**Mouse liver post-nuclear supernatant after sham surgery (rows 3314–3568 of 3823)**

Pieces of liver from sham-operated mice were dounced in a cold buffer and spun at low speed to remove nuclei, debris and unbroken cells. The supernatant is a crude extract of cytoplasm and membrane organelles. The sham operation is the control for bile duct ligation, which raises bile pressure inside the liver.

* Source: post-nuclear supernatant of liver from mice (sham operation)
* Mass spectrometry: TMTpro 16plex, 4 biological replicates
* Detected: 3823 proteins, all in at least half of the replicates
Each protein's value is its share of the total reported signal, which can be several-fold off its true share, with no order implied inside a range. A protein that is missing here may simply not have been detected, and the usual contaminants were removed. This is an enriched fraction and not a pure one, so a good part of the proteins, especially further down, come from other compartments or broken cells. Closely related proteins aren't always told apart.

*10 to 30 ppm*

| gene name | name |
| --- | --- |
| Abca8b | ABC-type organic anion transporter ABCA8B |
| Abcb4 | Phosphatidylcholine translocator ABCB4 |
| Abcg8 | ATP-binding cassette sub-family G member 8 |
| Abtb2 | Ankyrin repeat and BTB/POZ domain-containing protein 2 |
| Adap2 | Arf-GAP with dual PH domain-containing protein 2 |
| Adprh | ADP-ribosylhydrolase ARH1 |
| Ago1 | Protein argonaute-1 |
| Ak4 | Adenylate kinase 4, mitochondrial |
| Alas1 | 5-aminolevulinate synthase, non-specific, mitochondrial |
| Als2cl | ALS2 C-terminal-like protein |
| Ang | Angiogenin |
| Anks1a | Ankyrin repeat and SAM domain-containing protein 1A |
| Ap3s1 | AP-3 complex subunit sigma-1 |
| Apba3 | Amyloid-beta A4 precursor protein-binding family A member 3 |
| Appl2 | DCC-interacting protein 13-beta |
| Arl14ep | ARL14 effector protein |
| Atf7 | Cyclic AMP-dependent transcription factor ATF-7 |
| Atg2a | Autophagy-related protein 2 homolog A |
| Atg5 | Autophagy protein 5 |
| Atp7b | Copper-transporting ATPase 2 |
| Bcar1 | Breast cancer anti-estrogen resistance protein 1 |
| Bcr | Breakpoint cluster region protein |
| Bles03 | UPF0696 protein C11orf68 homolog |
| Brox | BRO1 domain-containing protein BROX |
| Ca14 | Carbonic anhydrase 14 |
| Calcoco1 | Calcium-binding and coiled-coil domain-containing protein 1 |
| Cask | Peripheral plasma membrane protein CASK |
| Cbl | E3 ubiquitin-protein ligase CBL |
| Ccdc86 | Coiled-coil domain-containing protein 86 |
| Ccdc91 | Coiled-coil domain-containing protein 91 |
| Cdk7 | Cyclin-dependent kinase 7 |
| Cdkn1b | Cyclin-dependent kinase inhibitor 1B |
| Cep170b | Centrosomal protein of 170 kDa protein B |
| Cept1 | Choline/ethanolaminephosphotransferase 1 |
| Cfap20 | Cilia- and flagella-associated protein 20 |
| Chchd2l | Coiled-coil-helix-coiled-coil-helix domain-containing 2-like |
| Chd1 | Chromodomain-helicase-DNA-binding protein 1 |
| Chka | Choline kinase alpha |
| Chuk | Inhibitor of nuclear factor kappa-B kinase subunit alpha |
| Clcn4 | H(+)/Cl(-) exchange transporter 4 |
| Cnot9 | CCR4-NOT transcription complex subunit 9 |
| Cnp | 2',3'-cyclic-nucleotide 3'-phosphodiesterase |
| Cog2 | Conserved oligomeric Golgi complex subunit 2 |
| Cog4 | Conserved oligomeric Golgi complex subunit 4 |
| Commd3 | COMM domain-containing protein 3 |
| Cpeb4 | Cytoplasmic polyadenylation element-binding protein 4 |
| Csf1r | Macrophage colony-stimulating factor 1 receptor |
| Csrp2 | Cysteine and glycine-rich protein 2 |
| Cstf3 | Cleavage stimulation factor subunit 3 |
| Ctps2 | CTP synthase 2 |
| Cyp4f13 | Cytochrome P450 CYP4F13 |
| Dcaf7 | DDB1- and CUL4-associated factor 7 |
| Dctn6 | Dynactin subunit 6 |
| Dcun1d5 | DCN1-like protein 5 |
| Ddhd2 | Triacylglycerol hydrolase DDHD2 |
| Ddx18 | ATP-dependent RNA helicase DDX18 |
| Ddx24 | ATP-dependent RNA helicase DDX24 |
| Ddx39a | ATP-dependent RNA helicase DDX39A |
| Ddx41 | Probable ATP-dependent RNA helicase DDX41 |
| Ddx51 | ATP-dependent RNA helicase DDX51 |
| Dennd10 | DENN domain-containing protein 10 |
| Dhx38 | RNA helicase |
| Dnph1 | 5-hydroxymethyl-dUMP N-hydrolase |
| Dtnb | Dystrobrevin beta |
| Echdc2 | Enoyl-CoA hydratase domain-containing protein 2, mitochondrial |
| Exoc3 | Exocyst complex component 3 |
| Exosc9 | Exosome complex component RRP45 |
| F7 | Coagulation factor VII |
| Farp1 | FERM, ARHGEF and pleckstrin domain-containing protein 1 |
| Fbxo9 | F-box only protein 9 |
| Fdxr | NADPH:adrenodoxin oxidoreductase, mitochondrial |
| Fn3k | Fructosamine-3-kinase |
| FRRS1 | Ferric-chelate reductase 1 |
| Gemin4 | Gem (Nuclear organelle) associated protein 4 |
| Gmds | GDP-mannose 4,6 dehydratase |
| Gpaa1 | GPI-anchor transamidase component GPAA1 |
| Gpc4 | Glypican-4 |
| Gstm5 | Glutathione S-transferase Mu 5 |
| Gtf3c2 | General transcription factor 3C polypeptide 2 |
| Hbb-b1 | Hemoglobin subunit beta-1 |
| Hck | Tyrosine-protein kinase HCK |
| Hdac2 | Histone deacetylase 2 |
| Helb | DNA helicase B |
| Hint3 | Adenosine 5'-monophosphoramidase HINT3 |
| Hnrnph3 | Heterogeneous nuclear ribonucleoprotein H3 |
| Hpcal1 | Hippocalcin-like protein 1 |
| Idh3g | Isocitrate dehydrogenase [NAD] subunit gamma 1, mitochondrial |
| Igfals | Insulin-like growth factor-binding protein complex acid labile subunit |
| Ighv4-1 | Immunoglobulin heavy variable 4-1 |
| Ighv7-1 | Immunoglobulin heavy variable 7-1 |
| Igkv5-39 | Immunoglobulin kappa variable 5-39 |
| Ilrun | Protein ILRUN |
| Ints6 | Integrator complex subunit 6 |
| Ipo4 | Importin-4 |
| Irak4 | Interleukin-1 receptor-associated kinase 4 |
| Itgav | Integrin alpha-V |
| Itm2b | Integral membrane protein 2B |
| Jchain | Immunoglobulin J chain |
| Jun | Transcription factor Jun |
| Kank3 | KN motif and ankyrin repeat domain-containing protein 3 |
| Kat8 | Histone acetyltransferase KAT8 |
| Kdm1a | Lysine-specific histone demethylase 1A |
| Kiaa2013 | Uncharacterized protein KIAA2013 |
| Kif3b | Kinesin-like protein KIF3B |
| Kpna4 | Importin subunit alpha-3 |
| L2hgdh | L-2-hydroxyglutarate dehydrogenase, mitochondrial |
| Lancl2 | LanC-like protein 2 |
| Ldah | Lipid droplet-associated hydrolase |
| Letm1 | Mitochondrial proton/calcium exchanger protein |
| Llgl2 | LLGL scribble cell polarity complex component 2 |
| Lmbrd2 | G-protein coupled receptor-associated protein LMBRD2 |
| Lrg1 | Leucine-rich HEV glycoprotein |
| Manba | Beta-mannosidase |
| Mettl13 | eEF1A lysine and N-terminal methyltransferase |
| Mgam | Maltase-glucoamylase |
| Mlycd | Malonyl-CoA decarboxylase, mitochondrial |
| Mrps9 | Small ribosomal subunit protein uS9m |
| Myh11 | Myosin-11 |
| Ncbp3 | Nuclear cap-binding protein subunit 3 |
| Nckipsd | NCK-interacting protein with SH3 domain |
| Ncor2 | Nuclear receptor corepressor 2 |
| Ndrg1 | Protein NDRG1 |
| Ndufs7 | NADH dehydrogenase [ubiquinone] iron-sulfur protein 7, mitochondrial |
| Necap1 | Adaptin ear-binding coat-associated protein 1 |
| Nfib | Nuclear factor 1 B-type |
| Nhp2 | H/ACA ribonucleoprotein complex subunit 2 |
| Nipsnap3b | Protein NipSnap homolog 3B |
| Nsun5 | 28S rRNA (cytosine-C(5))-methyltransferase |
| Nup50 | Nuclear pore complex protein Nup50 |
| Oasl1 | 2'-5'-oligoadenylate synthase-like protein 1 |
| Ogfod2 | 2-oxoglutarate and iron-dependent oxygenase domain-containing protein 2 |
| Opa1 | Dynamin-like GTPase OPA1, mitochondrial |
| P2rx4 | P2X purinoceptor 4 |
| Pank2 | Pantothenate kinase 2, mitochondrial |
| Pdcd11 | Protein RRP5 homolog |
| Pdcl | Phosducin-like protein |
| Pdhx | Pyruvate dehydrogenase protein X component, mitochondrial |
| Pi4ka | Phosphatidylinositol 4-kinase alpha |
| Pik3cb | Phosphatidylinositol 4,5-bisphosphate 3-kinase catalytic subunit beta isoform |
| Pitpnc1 | Cytoplasmic phosphatidylinositol transfer protein 1 |
| Plek | Pleckstrin |
| Plod1 | Procollagen-lysine,2-oxoglutarate 5-dioxygenase 1 |
| Pmpca | Mitochondrial-processing peptidase subunit alpha |
| Pop1 | Processing of 1, ribonuclease P/MRP family, (S. cerevisiae) |
| Ppan | Suppressor of SWI4 1 homolog |
| Ppil4 | Peptidyl-prolyl cis-trans isomerase-like 4 |
| Ppp4c | Serine/threonine-protein phosphatase 4 catalytic subunit |
| Prcc | Papillary Renal Cell carcinoma (Translocation-associated) |
| Prkcd | Protein kinase C delta type |
| Prodh | Proline dehydrogenase 1, mitochondrial |
| Prox1 | Prospero homeobox protein 1 |
| Prpf38a | Pre-mRNA-splicing factor 38A |
| Prrc2b | Protein PRRC2B |
| Psd3 | PH and SEC7 domain-containing protein 3 |
| Psme3ip1 | PSME3-interacting protein |
| Psmg2 | Proteasome assembly chaperone 2 |
| Ptpmt1 | Phosphatidylglycerophosphatase and protein-tyrosine phosphatase 1 |
| Ptpn9 | Tyrosine-protein phosphatase non-receptor type 9 |
| Pts | 6-pyruvoyl tetrahydrobiopterin synthase |
| Q91WD4 | UPF0415 protein C7orf25 homolog |
| Q91Z58 | Uncharacterized protein C6orf132 homolog |
| Q9CYI0 | Protein Njmu-R1 |
| R3hdm2 | R3H domain-containing protein 2 |
| Rab35 | Ras-related protein Rab-35 |
| Rad54l2 | Helicase ARIP4 |
| Ranbp9 | Ran-binding protein 9 |
| Rap2a | Ras-related protein Rap-2a |
| Rarres2 | Retinoic acid receptor responder protein 2 |
| Raver1 | Ribonucleoprotein PTB-binding 1 |
| Rb1cc1 | RB1-inducible coiled-coil protein 1 |
| Rbbp5 | Retinoblastoma-binding protein 5 |
| Rbm33 | RNA-binding protein 33 |
| Rbsn | Rabenosyn-5 |
| Rcor1 | REST corepressor 1 |
| Rictor | Rapamycin-insensitive companion of mTOR |
| Rnaseh2b | Ribonuclease H2 subunit B |
| Rnf135 | E3 ubiquitin-protein ligase RNF135 |
| Rnf214 | RING finger protein 214 |
| Rngtt | mRNA-capping enzyme |
| Rnps1 | RNA-binding protein with serine-rich domain 1 |
| Rprd2 | Regulation of nuclear pre-mRNA domain-containing protein 2 |
| Rragc | Ras-related GTP-binding protein C |
| Rras2 | Ras-related protein R-Ras2 |
| Rrp1b | Ribosomal RNA processing protein 1 homolog B |
| Rrp9 | U3 small nucleolar RNA-interacting protein 2 |
| Rsf1 | Remodeling and spacing factor 1 |
| Rtn4 | Reticulon-4 |
| Rtp3 | Receptor-transporting protein 3 |
| Scpep1 | Retinoid-inducible serine carboxypeptidase |
| Sdc4 | Syndecan-4 |
| Secisbp2 | Selenocysteine insertion sequence-binding protein 2 |
| Serpinb1a | Leukocyte elastase inhibitor A |
| Setd7 | Histone-lysine N-methyltransferase SETD7 |
| Sf3b6 | Splicing factor 3B subunit 6 |
| Sfswap | Splicing factor, suppressor of white-apricot homolog |
| Sh3d19 | SH3 domain-containing protein 19 |
| Shroom1 | Protein Shroom1 |
| Slain2 | SLAIN motif-containing protein 2 |
| Slc10a5 | Sodium/bile acid cotransporter 5 |
| Slc20a2 | Sodium-dependent phosphate transporter 2 |
| Slc27a4 | Long-chain fatty acid transport protein 4 |
| Slc2a9 | Solute carrier family 2, facilitated glucose transporter member 9 |
| Slc38a10 | Solute carrier family 38 member 10 |
| Slc4a1ap | Solute carrier family 4 (anion exchanger), member 1, adaptor protein |
| Slu7 | Pre-mRNA-splicing factor SLU7 |
| Snrpe | Small nuclear ribonucleoprotein E |
| Snta1 | Alpha-1-syntrophin |
| Sorbs3 | Vinexin |
| Sowahc | Ankyrin repeat domain-containing protein SOWAHC |
| Sp1 | Transcription factor Sp1 |
| Spast | Spastin |
| Sqor | Sulfide:quinone oxidoreductase, mitochondrial |
| Stk10 | Serine/threonine-protein kinase 10 |
| Stk38 | Serine/threonine-protein kinase 38 |
| Stxbp2 | Syntaxin-binding protein 2 |
| Sugp1 | SURP and G-patch domain-containing protein 1 |
| Sult1c2 | Sulfotransferase 1C2 |
| Susd2 | Sushi domain-containing protein 2 |
| Syf2 | Pre-mRNA-splicing factor SYF2 |
| Synj1 | Synaptojanin-1 |
| Szrd1 | SUZ RNA-binding domain-containing |
| Tax1bp1 | Tax1-binding protein 1 homolog |
| Tbl1xr1 | F-box-like/WD repeat-containing protein TBL1XR1 |
| Tcirg1 | V-type proton ATPase subunit a |
| Thada | tRNA (32-2'-O)-methyltransferase regulator THADA |
| Thoc1 | THO complex subunit 1 |
| Thoc6 | THO complex subunit 6 homolog |
| Tm9sf1 | Transmembrane 9 superfamily member 1 |
| Tmcc1 | Transmembrane and coiled-coil domains protein 1 |
| Tmem43 | Transmembrane protein 43 |
| Tradd | Tumor necrosis factor receptor type 1-associated DEATH domain protein |
| Trmt112 | Multifunctional methyltransferase subunit TRM112-like protein |
| Trmt2a | tRNA (uracil-5-)-methyltransferase homolog A |
| Trp53rka | non-specific serine/threonine protein kinase |
| Ttc7a | Tetratricopeptide repeat protein 7A |
| Ttc9c | Tetratricopeptide repeat protein 9C |
| Tubb6 | Tubulin beta-6 chain |
| Ubp1 | Upstream-binding protein 1 |
| Uckl1 | Uridine-cytidine kinase-like 1 |
| Uhrf1bp1 | UHRF1 (ICBP90)-binding protein 1 |
| Unk | RING finger protein unkempt homolog |
| Vps4a | Vacuolar protein sorting-associated protein 4A |
| Vps54 | Vacuolar protein sorting-associated protein 54 |
| Vps8 | Vacuolar protein sorting-associated protein 8 homolog |
| Vta1 | Vacuolar protein sorting-associated protein VTA1 homolog |
| Vti1a | Vesicle transport through interaction with t-SNAREs homolog 1A |
| Wdr70 | WD repeat-containing protein 70 |
| Xpc | DNA repair protein complementing XP-C cells homolog |
| Zbtb20 | Zinc finger and BTB domain-containing protein 20 |
| Zc3hc1 | Zinc finger C3HC-type protein 1 |
| Zfand6 | AN1-type zinc finger protein 6 |
| Zfyve19 | Abscission/NoCut checkpoint regulator |
| Zkscan3 | Zinc finger protein with KRAB and SCAN domains 3 |
| Zng1 | Zinc-regulated GTPase metalloprotein activator 1 |
| Znrd2 | Protein ZNRD2 |